**LDHA (L-lactate dehydrogenase) in Canis lupus**

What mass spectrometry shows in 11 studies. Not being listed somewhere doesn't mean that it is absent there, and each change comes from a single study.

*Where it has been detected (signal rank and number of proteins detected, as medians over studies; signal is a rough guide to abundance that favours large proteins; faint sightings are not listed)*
- endothelial colony-forming cells  #15 of 7200 (1 study)
- SI-6 cells (Canis lupus familiaris with Influenza A virus)  #37 of 1300 (1 study)
- MDCK cells (Canis lupus familiaris with Influenza A virus)  #43 of 1300 (1 study)
- mammary tumor  #79 of 2000 (1 study)
- mammary gland stroma  #98 of 160 (1 study)
- cerebrospinal fluid  #680 of 1000 (1 study)

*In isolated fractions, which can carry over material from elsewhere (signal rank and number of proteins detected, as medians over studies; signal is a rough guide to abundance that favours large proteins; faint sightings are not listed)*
- proximal colon, mucus  #22 of 3200 (1 study)
- distal colon, mucus  #30 of 3600 (1 study)
- cecum, mucus  #29 of 2700 (1 study)
- ileum, mucus  #69 of 3100 (1 study)
- duodenum, mucus  #83 of 3300 (1 study)
- jejunum, mucus  #110 of 3500 (1 study)
- adipose-derived mesenchymal stem cells, culture medium  #45 of 580 (2 studies, 26 to 64)
- dog uterine stromal cells, extracellular vesicles  #110 of 2200 (1 study)
- MDCK cells, extracellular vesicles  #82 of 680 (2 studies, 65 to 98)
- cerebrospinal fluid, extracellular vesicles  #340 of 1300 (1 study)

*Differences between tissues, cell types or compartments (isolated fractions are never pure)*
- SEC fraction 3 (EV-enriched) vs intact CSF [pooled cerebrospinal fluid from dogs]: 12-fold higher (n=3)
- SEC fraction 3 vs SEC fraction 4 [pooled cerebrospinal fluid from dogs]: 4.9-fold higher (n=3)
- SEC fraction 3 vs SEC fraction 5 [pooled cerebrospinal fluid from dogs]: 3.3-fold higher (n=3)